# GNA13 G protein subunit alpha 13 in Bos taurus [G5E6P3]

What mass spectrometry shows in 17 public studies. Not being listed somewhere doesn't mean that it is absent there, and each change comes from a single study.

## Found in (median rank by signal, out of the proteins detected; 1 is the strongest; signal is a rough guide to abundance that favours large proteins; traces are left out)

kidney [rank 720 of 5200 (1 study)]
sour cream (microbial community with Bos taurus) [rank 260 of 400 (1 study)]
arcuate nucleus [rank 870 of 4300 (1 study)]
4-6 cell embryo [rank 740 of 1600 (1 study)]
8-12 cell embryo [rank 880 of 1600 (1 study)]
myoblasts [rank 1600 of 4800 (1 study)]
blastocyst [rank 1200 of 2200 (2 studies, 890 to 1500)]
granulosa cells [rank 1700 of 4100 (1 study)]
peripheral blood lymphocytes [rank 1300 of 1900 (1 study)]
anterior pituitary [rank 2000 of 3800 (1 study)]
rumen epithelium [rank 1800 of 3000 (1 study)]
testis [rank 3100 of 4400 (1 study)]

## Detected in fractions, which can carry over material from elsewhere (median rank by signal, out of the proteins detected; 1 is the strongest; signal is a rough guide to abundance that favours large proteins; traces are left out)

BL20 cells, extracellular vesicles (Bos taurus with Theileria annulata) [rank 160 of 810 (1 study)]
infant formula, extracellular vesicles [rank 130 of 480 (1 study)]
rod outer segments, membranes [rank 490 of 2900 (1 study)]
uterine fluid, extracellular vesicles [rank 490 of 2100 (1 study)]
seminal plasma, extracellular vesicles [rank 450 of 1800 (1 study)]

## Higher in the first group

primary bovine myoblast lines derived from skeletal muscle and expanded in culture; conventional differentiation medium vs undifferentiated myoblasts in myoblast medium: 1.8× (n=2)

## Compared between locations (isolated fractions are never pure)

Bos taurus decellularized extracellular matrix; ovarian cortex vs ovarian medulla: 1.7× higher (n=10)